## Saccharomyces cerevisiae HCM1 – Forkhead transcription factor HCM1

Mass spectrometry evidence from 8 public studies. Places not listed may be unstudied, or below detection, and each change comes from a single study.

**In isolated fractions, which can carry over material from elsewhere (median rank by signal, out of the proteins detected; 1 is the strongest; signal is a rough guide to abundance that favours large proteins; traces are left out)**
cultured cells, chromatin [rank 990 of 4600 (1 study)]

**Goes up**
2 h recovery vs YPE growth, wild type — Saccharomyces cerevisiae cells — 3.6-fold (n=3)

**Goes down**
nocodazole mitotic arrest (90 min) vs early S-phase (30 min) after release from G1 — W303 Saccharomyces cerevisiae cells synchronized in G1 with alpha factor and released — 1.4-fold (n=3)
2 h glycerol at 37°C vs glucose, wild type — Saccharomyces cerevisiae BY4741 cells — 2.8-fold (n=4)

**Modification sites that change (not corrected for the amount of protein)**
S275 phosphorylation (P25364): nitrogen starvation vs exponential growth, wild type — Saccharomyces cerevisiae wild-type cells grown in synthetic dextrose complete medium — 5.4-fold lower (n=6)
S350 phosphorylation (P25364): nitrogen starvation vs exponential growth, wild type — Saccharomyces cerevisiae wild-type cells grown in synthetic dextrose complete medium — 3.4-fold lower (n=6)
S369 phosphorylation (P25364): nitrogen starvation vs exponential growth, wild type — Saccharomyces cerevisiae wild-type cells grown in synthetic dextrose complete medium — 3.4-fold lower (n=6)
S387 phosphorylation (P25364): nitrogen starvation vs exponential growth, wild type — Saccharomyces cerevisiae wild-type cells grown in synthetic dextrose complete medium — 3.9-fold lower (n=6)
S453 phosphorylation (P25364): rim15 deletion vs wild type, both treated with rapamycin for 1 h — Saccharomyces cerevisiae cells grown in synthetic dextrose complete medium — 5.5-fold lower (n=3)
S453 phosphorylation (P25364): nocodazole mitotic arrest (90 min) vs early S-phase (30 min) after release from G1 — W303 Saccharomyces cerevisiae cells synchronized in G1 with alpha factor and released — 2.1-fold lower (n=3)
S453 phosphorylation (P25364): heat shock vs exponential growth, both untreated — Saccharomyces cerevisiae cells grown in SD medium — quantified only in exponential untreated (n=3)
S453 phosphorylation (P25364): nitrogen starvation vs exponential growth, wild type — Saccharomyces cerevisiae wild-type cells grown in synthetic dextrose complete medium — 5.3-fold lower (n=6)
S453 phosphorylation (P25364): starvation vs exponential growth — Saccharomyces cerevisiae BY4741 cells — quantified only in Exponential (n=2)
S471 phosphorylation (P25364): nitrogen starvation vs exponential growth, wild type — Saccharomyces cerevisiae wild-type cells grown in synthetic dextrose complete medium — 6.1-fold lower (n=6)
S496 phosphorylation (P25364): PKA inhibitor vs untreated, in exponential growth — Saccharomyces cerevisiae cells grown in SD medium — 2.8-fold lower (n=3)
S496 phosphorylation (P25364): 8 days of starvation vs exponential growth, both untreated — Saccharomyces cerevisiae cells grown in SD medium — quantified only in exponential untreated (n=3)
S496 phosphorylation (P25364): heat shock vs exponential growth, both untreated — Saccharomyces cerevisiae cells grown in SD medium — 11-fold lower (n=3)
S496 phosphorylation (P25364): nitrogen starvation vs exponential growth, wild type — Saccharomyces cerevisiae wild-type cells grown in synthetic dextrose complete medium — 1.6-fold higher (n=6)
S501 phosphorylation (P25364): starvation vs exponential growth — Saccharomyces cerevisiae BY4741 cells — 1.8-fold lower (n=2)
S508 phosphorylation (P25364): rapamycin for 1 h vs untreated, in npr1 deletion cells — Saccharomyces cerevisiae cells grown in synthetic dextrose complete medium — 1.6-fold lower (n=3)
S508 phosphorylation (P25364): nitrogen starvation vs exponential growth, wild type — Saccharomyces cerevisiae wild-type cells grown in synthetic dextrose complete medium — 5.9-fold lower (n=6)
S61 phosphorylation (P25364): nitrogen starvation vs exponential growth, wild type — Saccharomyces cerevisiae wild-type cells grown in synthetic dextrose complete medium — 2-fold lower (n=6)
S61 and/or S66 phosphorylation (P25364): PKA inhibitor vs untreated, in exponential growth — Saccharomyces cerevisiae cells grown in SD medium — 3.7-fold lower (n=3)
S61 and/or S66 phosphorylation (P25364): heat shock vs exponential growth, both untreated — Saccharomyces cerevisiae cells grown in SD medium — quantified only in exponential untreated (n=3)
S65 phosphorylation (P25364): heat shock vs exponential growth, both untreated — Saccharomyces cerevisiae cells grown in SD medium — quantified only in exponential untreated (n=3)
S66 phosphorylation (P25364): nitrogen starvation vs exponential growth, wild type — Saccharomyces cerevisiae wild-type cells grown in synthetic dextrose complete medium — 2.1-fold lower (n=6)
T342 phosphorylation (P25364): nitrogen starvation vs exponential growth, wild type — Saccharomyces cerevisiae wild-type cells grown in synthetic dextrose complete medium — 1.7-fold lower (n=6)
T39 phosphorylation (P25364): nitrogen starvation vs exponential growth, wild type — Saccharomyces cerevisiae wild-type cells grown in synthetic dextrose complete medium — 2.7-fold lower (n=6)
T440 phosphorylation (P25364): starvation vs exponential growth — Saccharomyces cerevisiae BY4741 cells — quantified only in Exponential (n=2)
T447 phosphorylation (P25364): rim15 deletion vs wild type, both treated with rapamycin for 1 h — Saccharomyces cerevisiae cells grown in synthetic dextrose complete medium — 7.3-fold lower (n=3)
T447 phosphorylation (P25364): nitrogen starvation vs exponential growth, wild type — Saccharomyces cerevisiae wild-type cells grown in synthetic dextrose complete medium — 5.7-fold lower (n=6)
T447 phosphorylation (P25364): starvation vs exponential growth — Saccharomyces cerevisiae BY4741 cells — quantified only in Exponential (n=2)
T460 phosphorylation (P25364): nitrogen starvation vs exponential growth, wild type — Saccharomyces cerevisiae wild-type cells grown in synthetic dextrose complete medium — 6-fold lower (n=6)
T479 phosphorylation (P25364): rim15 deletion vs wild type, both treated with rapamycin for 1 h — Saccharomyces cerevisiae cells grown in synthetic dextrose complete medium — 5.4-fold lower (n=3)
T479 phosphorylation (P25364): nocodazole mitotic arrest (90 min) vs early S-phase (30 min) after release from G1 — W303 Saccharomyces cerevisiae cells synchronized in G1 with alpha factor and released — 3.4-fold lower (n=3)
T479 phosphorylation (P25364): nitrogen starvation vs exponential growth, wild type — Saccharomyces cerevisiae wild-type cells grown in synthetic dextrose complete medium — 4.1-fold lower (n=6)
T486 phosphorylation (P25364): PKA inhibitor vs untreated, in exponential growth — Saccharomyces cerevisiae cells grown in SD medium — 2.9-fold lower (n=3)
T486 phosphorylation (P25364): 8 days of starvation vs exponential growth, both untreated — Saccharomyces cerevisiae cells grown in SD medium — quantified only in exponential untreated (n=3)
T486 phosphorylation (P25364): heat shock vs exponential growth, both untreated — Saccharomyces cerevisiae cells grown in SD medium — 9.1-fold lower (n=3)
T486 phosphorylation (P25364): nitrogen starvation vs exponential growth, wild type — Saccharomyces cerevisiae wild-type cells grown in synthetic dextrose complete medium — 3.6-fold lower (n=6)
T486 and/or S496 phosphorylation (P25364): starvation vs exponential growth — Saccharomyces cerevisiae BY4741 cells — quantified only in Exponential (n=2)